## Alanylleucine

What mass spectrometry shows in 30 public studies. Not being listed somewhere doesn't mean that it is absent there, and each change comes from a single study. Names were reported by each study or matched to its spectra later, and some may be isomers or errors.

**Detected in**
feces (Homo sapiens) — 3 studies
cecal contents (Mus musculus) — 3 studies
skeletal muscle (Bos taurus) — 2 studies
blood plasma (Homo sapiens) — 2 studies
colon contents (Mus musculus) — 2 studies
right ventricle (Rattus norvegicus) — 2 studies
MDCK cells (Canis lupus familiaris) — 1 study
edible part (Capsicum annuum) — 1 study
larva (Danio rerio) — 1 study
fruit (Eriobotrya japonica) — 1 study
scalp (Homo sapiens) — 1 study
urine (Homo sapiens) — 1 study
liver (Homo sapiens) — 1 study
fibroblasts (Homo sapiens) — 1 study
fallopian tube epithelial cells (Homo sapiens) — 1 study
ovarian cancer cells (Homo sapiens) — 1 study
red blood cells (Homo sapiens) — 1 study
cecal contents (Mus musculus with Clostridioides difficile) — 1 study
feces (Mus musculus) — 1 study
skeletal muscle (Mus musculus) — 1 study
soft tissue sarcoma (Mus musculus) — 1 study
cecum (Mus musculus with Escherichia coli) — 1 study
cecum (Mus musculus) — 1 study
bone marrow-derived macrophages (Mus musculus) — 1 study
cultured kidney cells (Mus musculus) — 1 study
heart (Mus musculus) — 1 study
colon mucosa (Mus musculus) — 1 study
stomach contents (Mus musculus) — 1 study
proximal small intestine contents (Mus musculus) — 1 study
rumen fluid (Ovis aries) — 1 study
fruit (Phoenix dactylifera) — 1 study
edible part (Solanum lycopersicum) — 1 study
feces (microbial community with Homo sapiens) — 1 study

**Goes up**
bone marrow-derived macrophages from mice, cultured with L929-conditioned medium | JX06 vs no JX06, both LPS-primed and ATP-stimulated | 1.7× (n=4)
stool of people with primary Clostridioides difficile infection | week 2 vs week 1 after diagnosis | 2× (n=46)
stool of people with primary Clostridioides difficile infection | week 4 vs week 1 after diagnosis | 2.8× (n=36)

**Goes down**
bone marrow-derived macrophages from mice, cultured with L929-conditioned medium | LPS priming and ATP stimulation vs untreated | 6× (n=4)
luminal contents of the cecum of C57BL/6 mice | amoxicillin vs vehicle | 31× (n=6)
luminal contents of the colon of C57BL/6 mice | amoxicillin vs vehicle | 9.5× (n=5)
cultured human fibroblasts from patients | 5 days low serum vs standard culture, patient fibroblasts | 4× (n=7)
cultured human fibroblasts from patients | 5 days low serum vs standard culture, control fibroblasts | 4.6× (n=7)